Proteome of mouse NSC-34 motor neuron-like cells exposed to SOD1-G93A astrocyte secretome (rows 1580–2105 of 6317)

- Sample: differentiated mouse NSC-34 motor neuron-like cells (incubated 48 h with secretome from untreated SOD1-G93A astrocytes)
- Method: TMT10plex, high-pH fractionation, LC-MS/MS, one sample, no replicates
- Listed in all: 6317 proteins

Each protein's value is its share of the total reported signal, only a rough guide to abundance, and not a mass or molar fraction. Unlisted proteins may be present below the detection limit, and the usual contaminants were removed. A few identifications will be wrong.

gene name,description,amount (ppm)
MPDZ,Multiple PDZ domain protein,170
Hdgfl2,Hepatoma-derived growth factor-related protein 2,170
Nisch,Nischarin,170
Cpe,Carboxypeptidase E,170
RNF40,E3 ubiquitin-protein ligase BRE1B,170
KIF1A,Kinesin-like protein KIF1A,170
Mrps5,Small ribosomal subunit protein uS5m,170
Hccs,Holocytochrome c-type synthase,170
Cox6b1,Cytochrome c oxidase subunit 6B1,170
Sepsecs,O-phosphoseryl-tRNA(Sec) selenium transferase,170
SRSF4,Serine/arginine-rich-splicing factor 4,170
ERI1,3'-5' exoribonuclease 1,170
Wdr74,WD repeat-containing protein 74,170
SLC4A1AP,Protein Slc4a1ap,170
Ankrd28,Serine/threonine-protein phosphatase 6 regulatory ankyrin repeat subunit A,170
ACSL6,Long chain acyl-CoA synthetase 6 isoform 3,170
Tbca,Tubulin-specific chaperone A,170
Akt1,RAC-alpha serine/threonine-protein kinase,170
INTS7,Integrator complex subunit 7,170
UBA3,NEDD8-activating enzyme E1 catalytic subunit,170
MAGT1,Magnesium transporter protein 1,170
RBM3,"MCG116386, isoform CRA_a",170
Ankle2,Ankyrin repeat and LEM domain-containing protein 2,170
COG6,Conserved oligomeric Golgi complex subunit 6,170
Stxbp3,Syntaxin-binding protein 3,170
Exosc6,Exosome complex component MTR3,170
Arid2,AT-rich interactive domain-containing protein 2,170
Mtch2,Mitochondrial carrier homolog 2,170
Pwp1,Periodic tryptophan protein 1 homolog,170
AUH,"Methylglutaconyl-CoA hydratase, mitochondrial",170
Prkaca,cAMP-dependent protein kinase catalytic subunit alpha,170
Alg1,Chitobiosyldiphosphodolichol beta-mannosyltransferase,170
Acadsb,"Short/branched chain specific acyl-CoA dehydrogenase, mitochondrial",170
Casp3,Caspase-3,170
WAPL,Wapal protein,170
Cox5b,"Cytochrome c oxidase subunit 5B, mitochondrial",170
Ddx41,Probable ATP-dependent RNA helicase DDX41,170
Maea,E3 ubiquitin-protein transferase MAEA,170
Mphosph10,U3 small nucleolar ribonucleoprotein protein MPP10,170
Eif3j1,Eukaryotic translation initiation factor 3 subunit J-A,170
Eed,Polycomb protein EED,170
CRIP1,Cysteine-rich protein 1,170
LAMC1,Laminin subunit gamma-1,170
DMXL1,DmX-like protein 1,170
Dis3,Exosome complex exonuclease RRP44,170
Pus1,Pseudouridylate synthase 1 homolog,170
Gatb,"Glutamyl-tRNA(Gln) amidotransferase subunit B, mitochondrial",170
Ret,Proto-oncogene tyrosine-protein kinase receptor Ret,170
Mydgf,Myeloid-derived growth factor,170
PCCA,"Propionyl-CoA carboxylase alpha chain, mitochondrial",170
EIF5A,Eukaryotic translation initiation factor 5A,170
Ppp1r9b,Neurabin-2,170
Rab34,Ras-related protein Rab-34,170
POGZ,Pogo transposable element with ZNF domain,170
NOL10,Nucleolar protein 10,170
Nup214,Nuclear pore complex protein Nup214,170
Atp6v0d1,V-type proton ATPase subunit d 1,170
Ubxn6,UBX domain-containing protein 6,170
Gprasp1,G-protein coupled receptor-associated sorting protein 1,170
Faf2,FAS-associated factor 2,170
Prdx5,"Peroxiredoxin-5, mitochondrial",170
STAG1,Cohesin subunit SA-1,170
Ptgs1,Prostaglandin G/H synthase 1,170
Suclg1,"Succinate--CoA ligase [ADP/GDP-forming] subunit alpha, mitochondrial",170
Cul4b,Cullin-4B,170
Caprin1,Caprin-1,170
Cpne1,Copine-1,170
Trappc11,Trafficking protein particle complex subunit 11,170
Gclc,Glutamate--cysteine ligase catalytic subunit,170
Zc3h15,Zinc finger CCCH domain-containing protein 15,170
Slc16a1,Monocarboxylate transporter 1,170
PNKP,Bifunctional polynucleotide phosphatase/kinase,170
Dnajc9,DnaJ homolog subfamily C member 9,170
Tkfc,Triokinase/FMN cyclase,170
Dut,Deoxyuridine 5'-triphosphate nucleotidohydrolase,170
CAMK2D,Calcium/calmodulin-dependent protein kinase type II subunit delta,170
PPP6R3,"SAPS domain family, member 3, isoform CRA_c",170
PRDX6,Peroxiredoxin 6,170
Eci1,"Enoyl-CoA delta isomerase 1, mitochondrial",170
Aldh7a1,Alpha-aminoadipic semialdehyde dehydrogenase,170
Cyrib,CYFIP-related Rac1 interactor B,170
ACAD11,Acyl-CoA dehydrogenase family member 11,170
Tpt1,Translationally-controlled tumor protein,170
POP1,Blood vessel epicardial substance,170
GAR1,H/ACA ribonucleoprotein complex subunit 1,170
Tmx1,Thioredoxin-related transmembrane protein 1,170
Poglut2,Protein O-glucosyltransferase 2,170
Arpc1a,Actin-related protein 2/3 complex subunit 1A,170
STAT1,Signal transducer and activator of transcription,170
MCCC2,"Methylcrotonoyl-CoA carboxylase beta chain, mitochondrial",170
CLPB,Caseinolytic peptidase B protein homolog,170
NFXL1,Protein Nfxl1,170
Ifrd1,Interferon-related developmental regulator 1,170
Mki67,Proliferation marker protein Ki-67,170
CHM,Rab proteins geranylgeranyltransferase component A 1,170
Lrrk1,Leucine-rich repeat serine/threonine-protein kinase 1,170
Ppil4,Peptidyl-prolyl cis-trans isomerase-like 4,160
STT3B,Dolichyl-diphosphooligosaccharide--protein glycosyltransferase subunit STT3B,160
Ghitm,Growth hormone-inducible transmembrane protein,160
GPM6B,"Glycoprotein m6b, isoform CRA_g",160
RFC2,Replication factor C (Activator 1) 2,160
PMVK,Phosphomevalonate kinase,160
Rps14,Small ribosomal subunit protein uS11,160
Nmd3,60S ribosomal export protein NMD3,160
CTAGE5,cTAGE family member 5,160
RECQL,ATP-dependent DNA helicase Q1,160
Exosc7,Exosome complex exonuclease RRP42,160
Itga3,Integrin alpha-3,160
LIG3,DNA ligase,160
Rbm22,Pre-mRNA-splicing factor RBM22,160
Trim47,E3 ubiquitin-protein ligase TRIM47,160
DHX37,DEAH (Asp-Glu-Ala-His) box polypeptide 37,160
Mrpl1,Large ribosomal subunit protein uL1m,160
Rpl37,Large ribosomal subunit protein eL37,160
Ptk7,Inactive tyrosine-protein kinase 7,160
Tbce,Tubulin-specific chaperone E,160
Vps18,Vacuolar protein sorting-associated protein 18 homolog,160
Polr1b,DNA-directed RNA polymerase I subunit RPA2,160
PDLIM5,ENH isoform 1b,160
Cycs,"Cytochrome c, somatic",160
Mcmbp,Mini-chromosome maintenance complex-binding protein,160
Lman2,Vesicular integral-membrane protein VIP36,160
Hmbs,Porphobilinogen deaminase,160
Smad4,Mothers against decapentaplegic homolog 4,160
Wdr33,pre-mRNA 3' end processing protein WDR33,160
Dctn4,Dynactin subunit 4,160
PHAX,Phosphorylated adapter RNA export protein,160
Rigi,Antiviral innate immune response receptor RIG-I,160
CTNND1,Catenin delta-1,160
Ufsp2,Ufm1-specific protease 2,160
Vps33a,Vacuolar protein sorting-associated protein 33A,160
Brix1,Ribosome biogenesis protein BRX1 homolog,160
UBE4A,Ubiquitin conjugation factor E4 A,160
Ripor1,Rho family-interacting cell polarization regulator 1,160
Agpat4,1-acyl-sn-glycerol-3-phosphate acyltransferase delta,160
Polb,DNA polymerase beta,160
Mak16,Protein MAK16 homolog,160
Gstm5,Glutathione S-transferase Mu 5,160
Cdc34,Ubiquitin-conjugating enzyme E2 R1,160
Poglut1,Protein O-glucosyltransferase 1,160
Mtap,S-methyl-5'-thioadenosine phosphorylase,160
Hook3,Protein Hook homolog 3,160
FIS1,"Fission 1 (Mitochondrial outer membrane) homolog (Yeast), isoform CRA_c",160
Kifbp,KIF-binding protein,160
Kin,DNA/RNA-binding protein KIN17,160
CLINT1,Clathrin interactor 1,160
P4ha1,Prolyl 4-hydroxylase subunit alpha-1,160
RBM26,RNA-binding protein 26,160
Prkar2b,cAMP-dependent protein kinase type II-beta regulatory subunit,160
Sarnp,SAP domain-containing ribonucleoprotein,160
GOLGA2,Golgin subfamily A member 2,160
PLOD2,"Procollagen-lysine,2-oxoglutarate 5-dioxygenase 2",160
Trappc10,Trafficking protein particle complex subunit 10,160
Pam16,Mitochondrial import inner membrane translocase subunit TIM16,160
TRIM33,E3 ubiquitin-protein ligase TRIM33,160
Nsd2,Histone-lysine N-methyltransferase NSD2,160
Cers5,Ceramide synthase 5,160
Galk1,Galactokinase,160
Vta1,Vacuolar protein sorting-associated protein VTA1 homolog,160
HDAC2,Histone deacetylase,160
Cbx3,Chromobox protein homolog 3,160
Ahcyl1,S-adenosylhomocysteine hydrolase-like protein 1,160
Rsl1d1,Ribosomal L1 domain-containing protein 1,160
Gtf3c4,General transcription factor 3C polypeptide 4,160
Ythdc1,YTH domain-containing protein 1,160
Plod1,"Procollagen-lysine,2-oxoglutarate 5-dioxygenase 1",160
CARM1,Histone-arginine methyltransferase CARM1,160
NCAPD3,Condensin-2 complex subunit D3,160
Ctsb,Cathepsin B,160
Erlec1,Endoplasmic reticulum lectin 1,160
Prkacb,cAMP-dependent protein kinase catalytic subunit beta,160
Pcyt1a,Choline-phosphate cytidylyltransferase A,160
SAR1B,GTP-binding protein SAR1b,160
Znf622,Cytoplasmic 60S subunit biogenesis factor ZNF622,160
Prrc1,Protein PRRC1,160
HSPG2,Basement membrane-specific heparan sulfate proteoglycan core protein,160
Setd3,Actin-histidine N-methyltransferase,160
COL12A1,Collagen alpha-1(XII) chain,160
M6pr,Cation-dependent mannose-6-phosphate receptor,160
Dmd,Dystrophin,160
RSF1,Protein Rsf1,160
FAM3C,"DNA segment, Chr 6, Wayne State University 176, expressed, isoform CRA_a",160
WDR26,WD repeat-containing protein 26,160
TANC1,Protein TANC1,160
Ubl4a,Ubiquitin-like protein 4A,160
Dhrs4,Dehydrogenase/reductase SDR family member 4,160
Haus3,HAUS augmin-like complex subunit 3,160
Dhrs1,Dehydrogenase/reductase SDR family member 1,160
ERGIC1,1200007D18Rik protein,160
NECAP1,Adaptin ear-binding coat-associated protein 1,160
Sel1l,Protein sel-1 homolog 1,160
Atad1,Outer mitochondrial transmembrane helix translocase,160
PIR,Pirin,160
Vps51,Vacuolar protein sorting-associated protein 51 homolog,160
Tjp2,Tight junction protein 2,160
UACA,Uveal autoantigen with coiled-coil domains and ankyrin repeats,160
Mrps15,Small ribosomal subunit protein uS15m,160
Pak2,Serine/threonine-protein kinase PAK 2,160
Capn2,Calpain-2 catalytic subunit,160
WDR36,Protein Wdr36,160
NMT2,Glycylpeptide N-tetradecanoyltransferase,160
Mtpap,"Poly(A) RNA polymerase, mitochondrial",160
Rpl22,Large ribosomal subunit protein eL22,160
PSAP,Prosaposin,160
Dnaja3,"DnaJ homolog subfamily A member 3, mitochondrial",160
Cdc73,Parafibromin,160
Snrnp40,U5 small nuclear ribonucleoprotein 40 kDa protein,160
Rabep1,Rab GTPase-binding effector protein 1,160
Tsr1,Pre-rRNA-processing protein TSR1 homolog,160
CHID1,Chitinase domain-containing protein 1,150
Capza1,F-actin-capping protein subunit alpha-1,150
SRSF11,Protein Srsf11,150
Ireb2,Iron-responsive element-binding protein 2,150
ZRANB2,Zinc finger Ran-binding domain-containing protein 2,150
Glce,D-glucuronyl C5-epimerase,150
Anln,Anillin,150
PMM2,Phosphomannomutase,150
KLHDC4,Kelch domain-containing protein 4,150
Ctps2,CTP synthase 2,150
Arfgap2,ADP-ribosylation factor GTPase-activating protein 2,150
Nup188,Nucleoporin NUP188,150
Vps4b,Vacuolar protein sorting-associated protein 4B,150
ATP7A,Copper-transporting ATPase 1,150
CRELD1,Cysteine-rich with EGF-like domain protein 1,150
Armc6,Armadillo repeat-containing protein 6,150
TMED2,Transmembrane emp24 domain trafficking protein 2,150
Gldc,"Glycine dehydrogenase (decarboxylating), mitochondrial",150
Rrp1,Ribosomal RNA processing protein 1 homolog A,150
DNAJB6,DnaJ homolog subfamily B member 6,150
Obsl1,Obscurin-like protein 1,150
Ivns1abp,Influenza virus NS1A-binding protein homolog,150
Abcb10,"ATP-binding cassette sub-family B member 10, mitochondrial",150
Qdpr,Dihydropteridine reductase,150
Ric8a,Chaperone Ric-8A,150
Trmt5,tRNA (guanine(37)-N(1))-methyltransferase,150
Mblac2,Acyl-coenzyme A thioesterase MBLAC2,150
Dis3l2,DIS3-like exonuclease 2,150
Scyl1,N-terminal kinase-like protein,150
Lmbrd2,G-protein coupled receptor-associated protein LMBRD2,150
Fam98b,Protein FAM98B,150
Tm9sf2,Transmembrane 9 superfamily member 2,150
Sun1,SUN domain-containing protein 1,150
Pcm1,Pericentriolar material 1 protein,150
SMARCA2,Probable global transcription activator SNF2L2,150
Rock1,Rho-associated protein kinase 1,150
Timmdc1,"Complex I assembly factor TIMMDC1, mitochondrial",150
Ndufs7,"NADH dehydrogenase [ubiquinone] iron-sulfur protein 7, mitochondrial",150
Gpd1l,Glycerol-3-phosphate dehydrogenase 1-like protein,150
Nle1,Notchless protein homolog 1,150
Hsdl1,Inactive hydroxysteroid dehydrogenase-like protein 1,150
Fam210a,Protein FAM210A,150
Pitpna,Phosphatidylinositol transfer protein alpha isoform,150
Csk,Tyrosine-protein kinase CSK,150
Atl2,Atlastin-2,150
Rdh11,Retinol dehydrogenase 11,150
Ddhd2,Triacylglycerol hydrolase DDHD2,150
Racgap1,Rac GTPase-activating protein 1,150
Pik3r4,Phosphoinositide 3-kinase regulatory subunit 4,150
MRPL9,"39S ribosomal protein L9, mitochondrial",150
GLYR1,Putative oxidoreductase GLYR1,150
Trmt1,tRNA (guanine(26)-N(2))-dimethyltransferase,150
RPS6KA1,Ribosomal protein S6 kinase,150
Pcbp2,Poly(rC)-binding protein 2,150
SPATA5,Spermatogenesis-associated protein 5,150
Psmb8,Proteasome subunit beta type-8,150
DNAJC8,"DnaJ (Hsp40) homolog, subfamily C, member 8",150
TFG,Protein Tfg,150
Dohh,Deoxyhypusine hydroxylase,150
NFKB2,Nuclear factor NF-kappa-B p100 subunit,150
FAM120A,Constitutive coactivator of PPAR-gamma-like protein 1,150
PRKCA,Protein kinase C,150
Rab18,Ras-related protein Rab-18,150
INPPL1,"Phosphatidylinositol 3,4,5-trisphosphate 5-phosphatase 2",150
Cbfb,Core-binding factor subunit beta,150
Thbs1,Thrombospondin-1,150
Emc8,ER membrane protein complex subunit 8,150
Cpsf3,Cleavage and polyadenylation specificity factor subunit 3,150
YLPM1,YLP motif-containing protein 1,150
Snx27,Sorting nexin-27,150
RAB1B,"RAB1B, member RAS oncogene family, isoform CRA_c",150
Mrpl19,Large ribosomal subunit protein bL19m,150
Uqcc1,Ubiquinol-cytochrome c reductase complex assembly factor 1,150
Rsu1,Ras suppressor protein 1,150
Lima1,LIM domain and actin-binding protein 1,150
NDUFB5,"NADH dehydrogenase (Ubiquinone) 1 beta subcomplex, 5, isoform CRA_e",150
Nedd8,Ubiquitin-like protein NEDD8,150
Sec61b,Protein transport protein Sec61 subunit beta,150
Fcho2,F-BAR domain only protein 2,150
RPS28,40S ribosomal protein S28,150
Dock2,Dedicator of cytokinesis protein 2,150
Ap2s1,AP-2 complex subunit sigma,150
MTX1,Metaxin-1,150
Ehhadh,Peroxisomal bifunctional enzyme,150
Scrib,Protein scribble homolog,150
Gdpd1,Lysophospholipase D GDPD1,150
Mrpl15,Large ribosomal subunit protein uL15m,150
Eif2b5,Translation initiation factor eIF2B subunit epsilon,150
Ddah1,"N(G),N(G)-dimethylarginine dimethylaminohydrolase 1",150
Cryzl1,Quinone oxidoreductase-like protein 1,150
ENO2,Gamma-enolase,150
Golga4,Golgin subfamily A member 4,150
Dkk1,Dickkopf-related protein 1,150
Arfgef2,Brefeldin A-inhibited guanine nucleotide-exchange protein 2,150
Hmox2,Heme oxygenase 2,150
Pgam5,"Serine/threonine-protein phosphatase PGAM5, mitochondrial",150
Epb41l3,Band 4.1-like protein 3,150
Csnk2b,Casein kinase II subunit beta,150
Exoc8,Exocyst complex component 8,150
Rbbp7,Histone-binding protein RBBP7,150
Wdr18,WD repeat-containing protein 18,150
Mpst,3-mercaptopyruvate sulfurtransferase,150
CDC42BPA,Serine/threonine-protein kinase MRCK alpha,150
Gipc1,PDZ domain-containing protein GIPC1,150
CASK,Peripheral plasma membrane protein CASK,150
Anxa11,Annexin A11,150
Ppp6c,Serine/threonine-protein phosphatase 6 catalytic subunit,150
Rasa3,Ras GTPase-activating protein 3,150
Stx12,Syntaxin-12,150
Rad23b,UV excision repair protein RAD23 homolog B,150
Ascc1,Activating signal cointegrator 1 complex subunit 1,150
Txlna,Alpha-taxilin,150
Ptpn1,Tyrosine-protein phosphatase non-receptor type 1,150
PPP2R5D,Protein Ppp2r5d,150
Anapc2,Anaphase-promoting complex subunit 2,150
Ddi2,Protein DDI1 homolog 2,150
Relch,Protein 2310035C23Rik,150
HAT1,Histone acetyltransferase type B catalytic subunit,150
Enpp3,Ectonucleotide pyrophosphatase/phosphodiesterase family member 3,150
Ppp1r7,Protein phosphatase 1 regulatory subunit 7,150
Acads,"Short-chain specific acyl-CoA dehydrogenase, mitochondrial",150
Focad,Focadhesin,150
Ptbp1,Polypyrimidine tract-binding protein 1,150
Cpsf2,Cleavage and polyadenylation specificity factor subunit 2,150
SRBD1,S1 RNA-binding domain-containing protein 1,150
Tfb1m,"Dimethyladenosine transferase 1, mitochondrial",150
Zdhhc6,Palmitoyltransferase ZDHHC6,150
Slc27a4,Long-chain fatty acid transport protein 4,150
Myg1,MYG1 exonuclease,150
Cox6c,Cytochrome c oxidase subunit 6C,150
LPIN1,Phosphatidate phosphatase LPIN1,150
Nop14,Nucleolar protein 14,150
Tm9sf4,Transmembrane 9 superfamily member 4,150
NXF7,Nuclear RNA export factor 7,150
NDUFS8,NADH dehydrogenase (Ubiquinone) Fe-S protein 8,150
Paxbp1,PAX3- and PAX7-binding protein 1,150
VAPB,"Vesicle-associated membrane protein, associated protein B and C",150
Ppif,"Peptidyl-prolyl cis-trans isomerase F, mitochondrial",140
Drg1,Developmentally-regulated GTP-binding protein 1,140
COG7,Conserved oligomeric Golgi complex subunit 7,140
ACSS2,"Acetyl-coenzyme A synthetase, cytoplasmic",140
Mogs,Mannosyl-oligosaccharide glucosidase,140
Acad8,"Isobutyryl-CoA dehydrogenase, mitochondrial",140
POLD3,DNA polymerase delta subunit 3,140
Napa,Alpha-soluble NSF attachment protein,140
COPG2,Coatomer subunit gamma,140
CORO1B,Coronin,140
Ift140,Intraflagellar transport protein 140 homolog,140
Cpne3,Copine-3,140
Efl1,Elongation factor-like GTPase 1,140
Psma2,Proteasome subunit alpha type-2,140
Enoph1,Enolase-phosphatase E1,140
Rexo2,"Oligoribonuclease, mitochondrial",140
DECR1,"2,4-dienoyl-CoA reductase, mitochondrial",140
GM20390,Nucleoside diphosphate kinase,140
Ugdh,UDP-glucose 6-dehydrogenase,140
Rps26,Small ribosomal subunit protein eS26,140
Hid1,Protein HID1,140
ARPC1B,Actin-related protein 2/3 complex subunit 1B,140
Inf2,Inverted formin-2,140
Cenpv,Centromere protein V,140
SRRM2,Serine/arginine repetitive matrix protein 2,140
Trappc12,Trafficking protein particle complex subunit 12,140
DNPEP,Aspartyl aminopeptidase,140
Eno3,Beta-enolase,140
Champ1,Chromosome alignment-maintaining phosphoprotein 1,140
PPP1R8,Nuclear inhibitor of protein phosphatase 1,140
Rps20,Small ribosomal subunit protein uS10,140
Gatd3,"Glutamine amidotransferase-like class 1 domain-containing protein 3, mitochondrial",140
Mrpl13,Large ribosomal subunit protein uL13m,140
Pls3,Plastin-3,140
Map2k2,Dual specificity mitogen-activated protein kinase kinase 2,140
Ndufa10,"NADH dehydrogenase [ubiquinone] 1 alpha subcomplex subunit 10, mitochondrial",140
Spart,Spartin,140
Tbc1d9b,TBC1 domain family member 9B,140
P4HA2,"Procollagen-proline, 2-oxoglutarate 4-dioxygenase (Proline 4-hydroxylase), alpha II polypeptide, isoform CRA_f",140
Ddx52,Probable ATP-dependent RNA helicase DDX52,140
Sco2,"Protein SCO2 homolog, mitochondrial",140
Ralbp1,RalA-binding protein 1,140
Pdpr,"Pyruvate dehydrogenase phosphatase regulatory subunit, mitochondrial",140
Lrrc59,Leucine-rich repeat-containing protein 59,140
MED23,Mediator of RNA polymerase II transcription subunit 23,140
Aup1,Lipid droplet-regulating VLDL assembly factor AUP1,140
Gmpr2,GMP reductase 2,140
Smg1,Serine/threonine-protein kinase SMG1,140
Ltv1,Protein LTV1 homolog,140
Pdxk,Pyridoxal kinase,140
Chmp2a,Charged multivesicular body protein 2a,140
Rrp1b,Ribosomal RNA processing protein 1 homolog B,140
DLG2,Disks large homolog 2,140
Stk3,Serine/threonine-protein kinase 3,140
PGM3,Phosphoacetylglucosamine mutase,140
ACY1,Aminoacylase-1,140
Ak3,"GTP:AMP phosphotransferase AK3, mitochondrial",140
Ptpmt1,Phosphatidylglycerophosphatase and protein-tyrosine phosphatase 1,140
Kiaa2013,Uncharacterized protein KIAA2013,140
Rnpep,Aminopeptidase B,140
Arpc5,Actin-related protein 2/3 complex subunit 5,140
Zw10,Centromere/kinetochore protein zw10 homolog,140
Kif1b,Kinesin-like protein KIF1B,140
EDEM3,"alpha-1,2-Mannosidase",140
Rps6ka3,Ribosomal protein S6 kinase alpha-3,140
Tubgcp2,Gamma-tubulin complex component 2,140
Lamb2,Laminin subunit beta-2,140
Slc25a13,"Electrogenic aspartate/glutamate antiporter SLC25A13, mitochondrial",140
Nenf,Neudesin,140
Bccip,BRCA2 and CDKN1A-interacting protein,140
Prpf31,U4/U6 small nuclear ribonucleoprotein Prp31,140
Dync1li2,Cytoplasmic dynein 1 light intermediate chain 2,140
CDIPT,CDP-diacylglycerol--inositol 3-phosphatidyltransferase,140
LLGL1,Lethal(2) giant larvae protein homolog 1,140
Naca,"Nascent polypeptide-associated complex subunit alpha, muscle-specific form",140
Sart1,U4/U6.U5 tri-snRNP-associated protein 1,140
CTSA,Carboxypeptidase,140
Dgki,Diacylglycerol kinase iota,140
Prpf38b,Pre-mRNA-splicing factor 38B,140
Ubr3,E3 ubiquitin-protein ligase UBR3,140
Nova2,RNA-binding protein Nova-2,140
Thoc3,THO complex subunit 3,140
DGKZ,Diacylglycerol kinase,140
Hexb,Beta-hexosaminidase subunit beta,140
AKAP8,A kinase (PRKA) anchor protein 8,140
Cbx1,Chromobox protein homolog 1,140
Rufy3,Protein RUFY3,140
Ano10,Anoctamin-10,140
Gatm,"Glycine amidinotransferase, mitochondrial",140
STRN3,Striatin-3,140
Wfs1,Wolframin,140
Nek9,Serine/threonine-protein kinase Nek9,140
Ankmy2,Ankyrin repeat and MYND domain-containing protein 2,140
SSR2,"Signal sequence receptor, beta, isoform CRA_b",140
Cyp20a1,Cytochrome P450 20A1,140
Slc1a4,Neutral amino acid transporter A,140
Add3,Gamma-adducin,140
GAK,Cyclin-G-associated kinase,140
TIMM17B,Mitochondrial import inner membrane translocase subunit Tim17-B,140
TXNRD2,"Thioredoxin reductase 2, mitochondrial",140
L2hgdh,"L-2-hydroxyglutarate dehydrogenase, mitochondrial",140
Chmp5,Charged multivesicular body protein 5,140
Adrm1b,Proteasomal ubiquitin receptor ADRM1,140
ARHGEF7,"Rho guanine nucleotide exchange factor (GEF7), isoform CRA_a",140
Snx2,Sorting nexin-2,140
Sympk,Symplekin,140
S100a6,Protein S100-A6,140
CLCC1,"Chloride channel CLIC-like 1, isoform CRA_a",140
Ptbp2,Polypyrimidine tract-binding protein 2,140
Nkrf,NF-kappa-B-repressing factor,140
MRPS35,"28S ribosomal protein S35, mitochondrial",140
Fdx1,"Adrenodoxin, mitochondrial",140
MEST,Mesoderm-specific transcript protein,140
Eipr1,EARP and GARP complex-interacting protein 1,140
Gtf2e2,General transcription factor IIE subunit 2,140
Swap70,Switch-associated protein 70,140
Erlin2,Erlin-2,140
Pcyox1,Prenylcysteine oxidase 1,140
DHCR7,7-dehydrocholesterol reductase,140
Cox5a,"Cytochrome c oxidase subunit 5A, mitochondrial",140
UQCRB,Cytochrome b-c1 complex subunit 7,140
Prkcd,Protein kinase C delta type,140
Phpt1,14 kDa phosphohistidine phosphatase,140
Pisd,"Phosphatidylserine decarboxylase proenzyme, mitochondrial",140
BAG1,BAG family molecular chaperone regulator 1,140
SPEG,Striated muscle-specific serine/threonine-protein kinase,140
Polr1c,DNA-directed RNA polymerases I and III subunit RPAC1,140
Emg1,Ribosomal RNA small subunit methyltransferase NEP1,140
Pdlim7,PDZ and LIM domain protein 7,140
Cd2ap,CD2-associated protein,140
PDE5A,Phosphodiesterase,140
Tmem126a,Transmembrane protein 126A,140
Prdx4,Peroxiredoxin-4,140
Gtpbp1,GTP-binding protein 1,140
Plrg1,Pleiotropic regulator 1,140
ATXN2,Ataxin-2,140
SYVN1,E3 ubiquitin-protein ligase synoviolin,140
Mrm3,"rRNA methyltransferase 3, mitochondrial",140
Stx5,Syntaxin-5,130
HMGN2,Non-histone chromosomal protein HMG-17,130
BPTF,Protein Bptf,130
Eml3,Echinoderm microtubule-associated protein-like 3,130
Slc25a25,Mitochondrial adenyl nucleotide antiporter SLC25A25,130
TSN,RNA-binding protein,130
Get3,ATPase GET3,130
ZMPSTE24,CAAX prenyl protease 1 homolog,130
Vps45,Vacuolar protein sorting-associated protein 45,130
Slc38a2,Sodium-coupled neutral amino acid symporter 2,130
Mterf2,"Transcription termination factor 2, mitochondrial",130
Rrm2,Ribonucleoside-diphosphate reductase subunit M2,130
Zmat2,Zinc finger matrin-type protein 2,130
PCSK6,Protein Pcsk6,130
ESD,S-formylglutathione hydrolase,130
Tmtc2,Protein O-mannosyl-transferase TMTC2,130
Dip2b,Disco-interacting protein 2 homolog B,130
Arfip1,Arfaptin-1,130
CNOT2,CCR4-NOT transcription complex subunit 2,130
TRIM25,E3 ubiquitin/ISG15 ligase TRIM25,130
RANBP10,Ran-binding protein 10,130
Mtch1,Mitochondrial carrier homolog 1,130
Acap2,"Arf-GAP with coiled-coil, ANK repeat and PH domain-containing protein 2",130
Itpr1,"Inositol 1,4,5-trisphosphate-gated calcium channel ITPR1",130
Dhx8,ATP-dependent RNA helicase DHX8,130
Arpc4,Actin-related protein 2/3 complex subunit 4,130
Gtpbp10,GTP-binding protein 10,130
Aifm2,Ferroptosis suppressor protein 1,130
Skic8,Superkiller complex protein 8,130
Cwf19l1,CWF19-like protein 1,130
Arap1,"Arf-GAP with Rho-GAP domain, ANK repeat and PH domain-containing protein 1",130
CDK4,Cyclin-dependent kinase 4,130
Brd2,Bromodomain-containing protein 2,130
EWSR1,RNA-binding protein EWS,130
Anxa7,Annexin A7,130
Nfat5,Nuclear factor of activated T-cells 5,130
Atp6v1d,V-type proton ATPase subunit D,130
Add1,Alpha-adducin,130
Naa35,"N-alpha-acetyltransferase 35, NatC auxiliary subunit",130
Mtarc2,Mitochondrial amidoxime reducing component 2,130
Mri1,Methylthioribose-1-phosphate isomerase,130
Mrps27,Small ribosomal subunit protein mS27,130